# TG 20:1_30:1

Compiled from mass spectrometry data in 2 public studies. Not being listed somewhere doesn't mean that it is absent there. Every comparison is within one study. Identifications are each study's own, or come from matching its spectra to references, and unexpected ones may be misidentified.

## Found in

  blood plasma (Homo sapiens) — 1 study
  blood plasma (Mus musculus) — 1 study

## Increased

  long-chain triglyceride ketogenic diet vs control diet, in plasma of mice bearing A375 human melanoma xenografts: 1.6x (n=11)
  LCT-MCT ketogenic diet vs control diet, in plasma of mice bearing A375 human melanoma xenografts: 1.8x (n=10)
  long-chain triglyceride ketogenic diet vs control diet, in plasma of mice bearing WM3000 human melanoma xenografts: 1.7x (n=12)
  LCT-MCT ketogenic diet vs control diet, in plasma of mice bearing WM3000 human melanoma xenografts: 2x (n=12)
  long-chain triglyceride ketogenic diet vs control diet, in plasma of mice bearing WM47 human melanoma xenografts: 1.6x (n=7)